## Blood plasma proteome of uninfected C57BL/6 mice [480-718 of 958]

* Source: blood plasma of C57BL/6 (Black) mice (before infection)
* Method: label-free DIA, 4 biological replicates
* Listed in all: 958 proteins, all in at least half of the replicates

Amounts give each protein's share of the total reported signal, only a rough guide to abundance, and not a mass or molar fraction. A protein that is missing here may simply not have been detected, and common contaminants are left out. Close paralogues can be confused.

* Alox12 (Polyunsaturated fatty acid lipoxygenase ALOX12) [P39655]	5.2 ppm
* Gp5 (Platelet glycoprotein V) [O08742]	5.2 ppm
* Gpx4 (Phospholipid hydroperoxide glutathione peroxidase GPX4) [O70325]	5.2 ppm
* Rsu1 (Ras suppressor protein 1) [Q01730]	5.2 ppm
* Cycs (Cytochrome c, somatic) [P62897]	5.2 ppm, detected in 3 of 4
* Vim (Vimentin) [P20152]	5.2 ppm
* Ppib (Peptidyl-prolyl cis-trans isomerase B) [P24369]	5.1 ppm
* Ganab (Neutral alpha-glucosidase AB) [Q8BHN3]	5.1 ppm
* Akr1b1 (Aldo-keto reductase family 1 member B1) [P45376]	5.1 ppm
* Sell (L-selectin) [P18337]	5.1 ppm
* Actr2 (Actin-related protein 2) [P61161]	5 ppm, detected in 3 of 4
* Ighv3-6 (Ig heavy chain V region 3-6) [P18531]	5 ppm
* Hspe1 (10 kDa heat shock protein, mitochondrial) [Q64433]	5 ppm, detected in 3 of 4
* Arf3/Arf1/Arf2 (ADP-ribosylation factor 3) [P61205]	5 ppm
* Cbr1 (Carbonyl reductase [NADPH] 1) [P48758]	5 ppm
* Dars1 (Aspartate--tRNA ligase, cytoplasmic) [Q922B2]	5 ppm
* Bin2 (Bridging integrator 2) [D3Z6Q9]	4.9 ppm, detected in 3 of 4
* Ighv1-9 (Immunoglobulin heavy variable V1-9) [A0A075B5T9]	4.9 ppm, detected in 3 of 4
* Adgrf5 (Adhesion G protein-coupled receptor F5) [G5E8Q8]	4.9 ppm
* Mug2 (Murinoglobulin-2) [P28666]	4.8 ppm
* Dpt (Dermatopontin) [Q9QZZ6]	4.8 ppm, detected in 3 of 4
* Nucb1 (Nucleobindin-1) [Q02819]	4.8 ppm
* Dkk3 (Dickkopf-related protein 3) [Q9QUN9]	4.7 ppm
* Serpinb6 (Serpin B6) [Q60854]	4.7 ppm
* Pygm (Glycogen phosphorylase, muscle form) [Q9WUB3]	4.7 ppm
* Col11a2 (Collagen alpha-2(XI) chain) [Q64739]	4.7 ppm
* Akr1a1 (Aldo-keto reductase family 1 member A1) [Q9JII6]	4.6 ppm
* Chit1 (Chitotriosidase-1) [Q9D7Q1]	4.6 ppm
* Timp3 (Metalloproteinase inhibitor 3) [P39876]	4.6 ppm
* Ngp (Neutrophilic granule protein) [O08692]	4.6 ppm
* Saa2 (Serum amyloid A-2 protein) [P05367]	4.6 ppm, detected in 2 of 4
* Jup (Junction plakoglobin) [Q02257]	4.6 ppm
* Igkv8-19 (Immunoglobulin kappa variable 8-19) [A0A140T8M4]	4.5 ppm, detected in 3 of 4
* Cdc42 (Cell division control protein 42 homolog) [P60766]	4.5 ppm
* Chil3 (Chitinase-like protein 3) [O35744]	4.5 ppm
* Impa1 (Inositol monophosphatase 1) [O55023]	4.4 ppm
* Bpifa2 (BPI fold-containing family A member 2) [P07743]	4.4 ppm, detected in 3 of 4
* Me1 (NADP-dependent malic enzyme) [P06801]	4.4 ppm
* Dsg2 (Desmoglein-2) [O55111]	4.3 ppm
* Hint1 (Adenosine 5'-monophosphoramidase HINT1) [P70349]	4.3 ppm
* Capza2 (F-actin-capping protein subunit alpha-2) [P47754]	4.3 ppm, detected in 3 of 4
* Park7 (Parkinson disease protein 7 homolog) [Q99LX0]	4.3 ppm
* Pgls (6-phosphogluconolactonase) [Q9CQ60]	4.3 ppm
* Angptl6 (Angiopoietin-related protein 6) [Q8R0Z6]	4.2 ppm
* Igfbp5 (Insulin-like growth factor-binding protein 5) [Q07079]	4.2 ppm
* Adgre5 (Adhesion G protein-coupled receptor E5) [Q9Z0M6]	4.2 ppm
* Idh1 (Isocitrate dehydrogenase [NADP] cytoplasmic) [O88844]	4.2 ppm
* Arg1 (Arginase-1) [Q61176]	4.1 ppm
* Adk (Adenosine kinase) [P55264]	4.1 ppm
* Ahsp (Alpha-hemoglobin-stabilizing protein) [Q9CY02]	4 ppm, detected in 3 of 4
* Dcn (Decorin) [P28654]	4 ppm
* Pgp (Glycerol-3-phosphate phosphatase) [Q8CHP8]	4 ppm
* Napsa (Napsin-A) [O09043]	4 ppm, detected in 3 of 4
* Ces2a (Pyrethroid hydrolase Ces2a) [Q8QZR3]	4 ppm
* Hbb-bh1 (Hemoglobin subunit beta-H1) [P04444]	3.9 ppm, detected in 2 of 4
* Got1 (Aspartate aminotransferase, cytoplasmic) [P05201]	3.9 ppm
* Mstn (Growth/differentiation factor 8) [O08689]	3.9 ppm
* Ctsd (Cathepsin D) [P18242]	3.9 ppm
* Ctsl (Procathepsin L) [P06797]	3.8 ppm
* Fh (Fumarate hydratase, mitochondrial) [P97807]	3.8 ppm
* Prg4 (Proteoglycan 4) [Q9JM99]	3.8 ppm
* Ghr (Growth hormone receptor) [P16882]	3.8 ppm
* Lrrn4 (Leucine-rich repeat neuronal protein 4) [P59383]	3.7 ppm
* Lpl (Lipoprotein lipase) [P11152]	3.7 ppm
* Hagh (Hydroxyacylglutathione hydrolase, mitochondrial) [Q99KB8]	3.7 ppm, detected in 3 of 4
* Tgm2 (Protein-glutamine gamma-glutamyltransferase 2) [P21981]	3.7 ppm
* Aco2 (Aconitate hydratase, mitochondrial) [Q99KI0]	3.7 ppm
* Acta2 (Actin, aortic smooth muscle) [P62737]	3.6 ppm
* Gclm (Glutamate--cysteine ligase regulatory subunit) [O09172]	3.6 ppm
* Cmpk1 (UMP-CMP kinase) [Q9DBP5]	3.6 ppm
* Got2 (Aspartate aminotransferase, mitochondrial) [P05202]	3.6 ppm, detected in 3 of 4
* Arpc3 (Actin-related protein 2/3 complex subunit 3) [Q9JM76]	3.6 ppm
* Enpp2 (Autotaxin) [Q9R1E6]	3.6 ppm
* Pgd (6-phosphogluconate dehydrogenase, decarboxylating) [Q9DCD0]	3.5 ppm
* Itga2 (Integrin alpha-2) [Q62469]	3.5 ppm
* Uba1 (Ubiquitin-like modifier-activating enzyme 1) [Q02053]	3.5 ppm
* Gnptg (N-acetylglucosamine-1-phosphotransferase subunit gamma) [Q6S5C2]	3.4 ppm
* Gstm1 (Glutathione S-transferase Mu 1) [P10649]	3.4 ppm
* Mertk (Tyrosine-protein kinase Mer) [Q60805]	3.4 ppm
* Ranbp1 (Ran-specific GTPase-activating protein) [P34022]	3.4 ppm
* Lta4h (Leukotriene A-4 hydrolase) [P24527]	3.4 ppm
* Rps21 (Small ribosomal subunit protein eS21) [Q9CQR2]	3.4 ppm, detected in 3 of 4
* Ube2l3 (Ubiquitin-conjugating enzyme E2 L3) [P68037]	3.3 ppm, detected in 3 of 4
* Dnpep (Aspartyl aminopeptidase) [Q9Z2W0]	3.3 ppm
* Rida (2-iminobutanoate/2-iminopropanoate deaminase) [P52760]	3.3 ppm, detected in 3 of 4
* Cyb5r3 (NADH-cytochrome b5 reductase 3) [Q9DCN2]	3.3 ppm
* Myh7 (Myosin-7) [Q91Z83]	3.3 ppm
* Aldh3a1 (Aldehyde dehydrogenase, dimeric NADP-preferring) [P47739]	3.3 ppm, detected in 3 of 4
* Plec (Plectin) [Q9QXS1]	3.3 ppm
* Serpinb5 (Serpin B5) [P70124]	3.2 ppm, detected in 3 of 4
* Mthfd1 (C-1-tetrahydrofolate synthase, cytoplasmic) [Q922D8]	3.2 ppm, detected in 3 of 4
* Itga2b (Integrin alpha-IIb) [Q9QUM0]	3.2 ppm
* Angptl3 (Angiopoietin-related protein 3) [Q9R182]	3.2 ppm
* S100a4 (Protein S100-A4) [P07091]	3.2 ppm, detected in 3 of 4
* Ces3a (Carboxylesterase 3A) [Q63880]	3.2 ppm
* Capn2 (Calpain-2 catalytic subunit) [O08529]	3.1 ppm
* Carhsp1 (Calcium-regulated heat stable protein 1) [Q9CR86]	3.1 ppm, detected in 3 of 4
* S100a6 (Protein S100-A6) [P14069]	3.1 ppm, detected in 2 of 4
* Ube2v1/Ube2v2 (Ubiquitin-conjugating enzyme E2 variant 1) [Q9CZY3]	3.1 ppm
* H3c2 (Histone H3.2) [P84228]	3.1 ppm
* Actr3 (Actin-related protein 3) [Q99JY9]	3 ppm
* Capg (Macrophage-capping protein) [P24452]	3 ppm
* Ctrb1 (Chymotrypsinogen B) [Q9CR35]	3 ppm
* Srm (Spermidine synthase) [Q64674]	3 ppm
* Heg1 (Protein HEG homolog 1) [E9Q7X6]	3 ppm, detected in 2 of 4
* Cotl1 (Coactosin-like protein) [Q9CQI6]	3 ppm
* Antxr2 (Anthrax toxin receptor 2) [Q6DFX2]	3 ppm
* Pecam1 (Platelet endothelial cell adhesion molecule) [Q08481]	3 ppm
* Ptpa (Serine/threonine-protein phosphatase 2A activator) [P58389]	3 ppm, detected in 3 of 4
* Ighv7-4 (Immunoglobulin heavy variable 7-4) [A0A075B5S5]	3 ppm
* Gdi1 (Rab GDP dissociation inhibitor alpha) [P50396]	2.9 ppm, detected in 3 of 4
* Blvra (Biliverdin reductase A) [Q9CY64]	2.9 ppm
* Vat1 (Synaptic vesicle membrane protein VAT-1 homolog) [Q62465]	2.9 ppm
* Ube2d3/Ube2d2 (Ubiquitin-conjugating enzyme E2 D3) [P61079]	2.9 ppm
* Hsp90aa1 (Heat shock protein HSP 90-alpha) [P07901]	2.9 ppm
* Lgals1 (Galectin-1) [P16045]	2.9 ppm
* Rhoa (Transforming protein RhoA) [Q9QUI0]	2.9 ppm
* Ppp2cb/Ppp2ca (Serine/threonine-protein phosphatase 2A catalytic subunit beta isoform) [P62715]	2.9 ppm
* Tnxb (Tenascin XB) [A0A5F8MPH8]	2.8 ppm
* Usp5 (Ubiquitin carboxyl-terminal hydrolase 5) [P56399]	2.8 ppm
* Ftl1 (Ferritin light chain 1) [P29391]	2.8 ppm
* Tubb2a (Tubulin beta-2A chain) [Q7TMM9]	2.8 ppm
* Aspn (Asporin) [Q99MQ4]	2.8 ppm
* Tpm2 (Tropomyosin beta chain) [P58774]	2.8 ppm
* Pm20d1 (N-fatty-acyl-amino acid synthase/hydrolase PM20D1) [Q8C165]	2.8 ppm
* Eif5a (Eukaryotic translation initiation factor 5A-1) [P63242]	2.7 ppm
* Gp1bb (Platelet glycoprotein Ib beta chain) [P56400]	2.7 ppm, detected in 2 of 4
* Pgam2 (Phosphoglycerate mutase 2) [O70250]	2.7 ppm
* Ifi47 (GTP-binding protein) [Q61635]	2.7 ppm, detected in 3 of 4
* Gstm2 (Glutathione S-transferase Mu 2) [P15626]	2.7 ppm
* Gclc (Glutamate--cysteine ligase catalytic subunit) [P97494]	2.6 ppm
* Apof (Apolipoprotein F) [Q91V80]	2.6 ppm
* Parvb (Beta-parvin) [Q9ES46]	2.6 ppm, detected in 3 of 4
* Calm1/Calm2/Calm3 (Calmodulin-1) [P0DP26]	2.6 ppm
* Fah (Fumarylacetoacetase) [P35505]	2.6 ppm
* Ctso (Cathepsin O) [Q8BM88]	2.6 ppm
* Sfn (14-3-3 protein sigma) [O70456]	2.6 ppm
* Cavin2 (Caveolae-associated protein 2) [Q63918]	2.6 ppm, detected in 3 of 4
* Sptb (Spectrin beta chain, erythrocytic) [P15508]	2.6 ppm, detected in 3 of 4
* Rnh1 (Ribonuclease inhibitor) [Q91VI7]	2.6 ppm
* Ctrl (Chymopasin) [Q9ER05]	2.6 ppm
* Pdgfra (Platelet-derived growth factor receptor alpha) [P26618]	2.6 ppm
* Fabp3 (Fatty acid-binding protein, heart) [P11404]	2.6 ppm, detected in 3 of 4
* Hexb (Beta-hexosaminidase subunit beta) [P20060]	2.5 ppm
* Cryab (Alpha-crystallin B chain) [P23927]	2.5 ppm, detected in 3 of 4
* Aldh2 (Aldehyde dehydrogenase, mitochondrial) [P47738]	2.5 ppm
* Cndp2 (Cytosolic non-specific dipeptidase) [Q9D1A2]	2.5 ppm
* Sord (Sorbitol dehydrogenase) [Q64442]	2.5 ppm
* Eml2 (Echinoderm microtubule-associated protein-like 2) [Q7TNG5]	2.5 ppm, detected in 3 of 4
* Ogn (Mimecan) [Q62000]	2.5 ppm
* Ide (Insulin-degrading enzyme) [Q9JHR7]	2.5 ppm
* Acat2 (Acetyl-CoA acetyltransferase, cytosolic) [Q8CAY6]	2.5 ppm, detected in 2 of 4
* Cd248 (Endosialin) [Q91V98]	2.5 ppm
* Ppa1 (Inorganic pyrophosphatase) [Q9D819]	2.4 ppm
* Blmh (Bleomycin hydrolase) [Q8R016]	2.4 ppm
* Rap1b (Ras-related protein Rap-1b) [Q99JI6]	2.4 ppm, detected in 3 of 4
* Lcn2 (Neutrophil gelatinase-associated lipocalin) [P11672]	2.4 ppm, detected in 3 of 4
* Ighv1-49 (Immunoglobulin heavy variable 1-49) [A0A075B5V9]	2.4 ppm, detected in 3 of 4
* Pgam1 (Phosphoglycerate mutase 1) [Q9DBJ1]	2.4 ppm
* Dpysl2 (Dihydropyrimidinase-related protein 2) [O08553]	2.4 ppm
* Try5/Try4 (Trypsin-5) [Q9QUK9]	2.4 ppm, detected in 2 of 4
* Taldo1 (Transaldolase) [Q93092]	2.4 ppm
* Obp1b (Odorant-binding protein 1b) [A2AEP0]	2.3 ppm
* Pebp1 (Phosphatidylethanolamine-binding protein 1) [P70296]	2.3 ppm
* Rab27b (Ras-related protein Rab-27B) [Q99P58]	2.3 ppm, detected in 3 of 4
* Naprt (Nicotinate phosphoribosyltransferase) [Q8CC86]	2.3 ppm
* Hk1 (Hexokinase-1) [P17710]	2.3 ppm, detected in 3 of 4
* Cct8 (T-complex protein 1 subunit theta) [P42932]	2.3 ppm
* Npl (N-acetylneuraminate lyase) [Q9DCJ9]	2.3 ppm
* Sirpa (Tyrosine-protein phosphatase non-receptor type substrate 1) [P97797]	2.3 ppm, detected in 3 of 4
* Nutf2 (Nuclear transport factor 2) [P61971]	2.3 ppm, detected in 3 of 4
* Serpine2 (Glia-derived nexin) [Q07235]	2.3 ppm
* Usp14 (Ubiquitin carboxyl-terminal hydrolase 14) [Q9JMA1]	2.3 ppm
* Dnm2 (Dynamin-2) [P39054]	2.3 ppm, detected in 3 of 4
* Banf1 (Barrier-to-autointegration factor) [O54962]	2.3 ppm
* Eif6 (Eukaryotic translation initiation factor 6) [O55135]	2.3 ppm, detected in 2 of 4
* Kctd12 (BTB/POZ domain-containing protein KCTD12) [Q6WVG3]	2.3 ppm
* St13 (Hsc70-interacting protein) [Q99L47]	2.2 ppm
* Psmd9 (26S proteasome non-ATPase regulatory subunit 9) [Q9CR00]	2.2 ppm
* Anxa1 (Annexin A1) [P10107]	2.2 ppm
* Cstb (Cystatin-B) [Q62426]	2.2 ppm
* Vnn1 (Pantetheinase) [Q9Z0K8]	2.2 ppm
* Cct7 (T-complex protein 1 subunit eta) [P80313]	2.2 ppm, detected in 2 of 4
* Oaf (Out at first protein homolog) [Q8QZR4]	2.2 ppm
* Pabpc1 (Polyadenylate-binding protein 1) [P29341]	2.2 ppm
* Cd9 (CD9 antigen) [P40240]	2.2 ppm
* Eef1g (Elongation factor 1-gamma) [Q9D8N0]	2.2 ppm, detected in 3 of 4
* Col18a1 (Collagen alpha-1(XVIII) chain) [P39061]	2.2 ppm
* Cd14 (Monocyte differentiation antigen CD14) [P10810]	2.2 ppm
* Acy1 (Aminoacylase-1) [Q99JW2]	2.2 ppm
* Apeh (Acylamino-acid-releasing enzyme) [Q8R146]	2.1 ppm, detected in 3 of 4
* Comp (Cartilage oligomeric matrix protein) [Q9R0G6]	2.1 ppm
* Chmp4b (Charged multivesicular body protein 4b) [Q9D8B3]	2.1 ppm
* Csrp1 (Cysteine and glycine-rich protein 1) [P97315]	2.1 ppm, detected in 3 of 4
* Anxa8 (Annexin A8) [O35640]	2.1 ppm, detected in 3 of 4
* Creg1 (Protein CREG1) [O88668]	2 ppm, detected in 3 of 4
* Capn1 (Calpain-1 catalytic subunit) [O35350]	2 ppm
* Ehd4 (EH domain-containing protein 4) [Q9EQP2]	2 ppm, detected in 2 of 4
* Capzb (F-actin-capping protein subunit beta) [P47757]	2 ppm
* Cct4 (T-complex protein 1 subunit delta) [P80315]	2 ppm, detected in 2 of 4
* Obp1a (Odorant-binding protein 1a) [Q9D3H2]	2 ppm, detected in 2 of 4
* Ppp2r1a (Serine/threonine-protein phosphatase 2A 65 kDa regulatory subunit A alpha isoform) [Q76MZ3]	2 ppm
* Grn (Progranulin) [P28798]	2 ppm
* Cct3 (T-complex protein 1 subunit gamma) [P80318]	2 ppm, detected in 3 of 4
* Ola1 (Obg-like ATPase 1) [Q9CZ30]	2 ppm
* Rab7a (Ras-related protein Rab-7a) [P51150]	2 ppm, detected in 3 of 4
* Cltc (Clathrin heavy chain 1) [Q68FD5]	2 ppm
* Aldh9a1 (4-trimethylaminobutyraldehyde dehydrogenase) [Q9JLJ2]	2 ppm
* Aldh1a7 (Aldehyde dehydrogenase, cytosolic 1) [O35945]	1.9 ppm, detected in 3 of 4
* Rps16 (Small ribosomal subunit protein uS9) [P14131]	1.9 ppm
* Pmm2 (Phosphomannomutase 2) [Q9Z2M7]	1.9 ppm, detected in 3 of 4
* Pygb (Glycogen phosphorylase, brain form) [Q8CI94]	1.9 ppm
* Nrp1 (Neuropilin-1) [P97333]	1.9 ppm
* Rps4x (Small ribosomal subunit protein eS4) [P62702]	1.9 ppm, detected in 3 of 4
* Mdh2 (Malate dehydrogenase, mitochondrial) [P08249]	1.9 ppm, detected in 3 of 4
* Cdh17 (Cadherin-17) [Q9R100]	1.8 ppm
* Psmd3 (26S proteasome non-ATPase regulatory subunit 3) [P14685]	1.8 ppm, detected in 3 of 4
* Nap1l1 (Nucleosome assembly protein 1-like 1) [P28656]	1.8 ppm
* Capns1 (Calpain small subunit 1) [O88456]	1.8 ppm
* Psmc5 (26S proteasome regulatory subunit 8) [P62196]	1.8 ppm
* Pcsk9 (Proprotein convertase subtilisin/kexin type 9) [Q80W65]	1.8 ppm
* Galk1 (Galactokinase) [Q9R0N0]	1.8 ppm, detected in 3 of 4
* Cyb5a (Cytochrome b5) [P56395]	1.8 ppm
* Ahnak (AHNAK nucleoprotein (desmoyokin)) [E9Q616]	1.8 ppm
* Rab5a (Ras-related protein Rab-5A) [Q9CQD1]	1.7 ppm
* Cand1 (Cullin-associated NEDD8-dissociated protein 1) [Q6ZQ38]	1.7 ppm
* Dcps (m7GpppX diphosphatase) [Q9DAR7]	1.7 ppm, detected in 3 of 4
* Myl9 (Myosin regulatory light polypeptide 9) [Q9CQ19]	1.7 ppm, detected in 2 of 4
* Vdac2 (Non-selective voltage-gated ion channel VDAC2) [Q60930]	1.7 ppm, detected in 3 of 4
* Stip1 (Stress-induced-phosphoprotein 1) [Q60864]	1.7 ppm
* G6pdx (Glucose-6-phosphate 1-dehydrogenase X) [Q00612]	1.7 ppm
* Gm2a (Ganglioside GM2 activator) [Q60648]	1.7 ppm
* Dsc2 (Desmocollin-2) [P55292]	1.7 ppm, detected in 3 of 4
* Rpl22 (Large ribosomal subunit protein eL22) [P67984]	1.7 ppm, detected in 3 of 4
* Pafah1b2 (Platelet-activating factor acetylhydrolase IB subunit alpha2) [Q61206]	1.7 ppm, detected in 3 of 4
* Arpc1a (Actin-related protein 2/3 complex subunit 1A) [Q9R0Q6]	1.7 ppm, detected in 3 of 4
* Spp1 (Osteopontin) [P10923]	1.7 ppm, detected in 2 of 4
* Psme2 (Proteasome activator complex subunit 2) [P97372]	1.6 ppm, detected in 3 of 4
* Reln (Reelin) [Q60841]	1.6 ppm